Title: TKFC, Uncharacterized protein, Cavia porcellus [H0VFU0]

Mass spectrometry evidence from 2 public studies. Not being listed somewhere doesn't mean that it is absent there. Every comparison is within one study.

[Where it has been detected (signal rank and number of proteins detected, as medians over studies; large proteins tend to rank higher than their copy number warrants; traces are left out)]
• retina; rank 590 of 6600 (1 study)
• choroid; rank 2100 of 6700 (1 study)
• sclera; rank 2600 of 6100 (1 study)

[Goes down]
• left ventricle free wall of guinea pig hearts; aortic constriction plus isoproterenol heart failure vs sham control: 1.3× (n=4)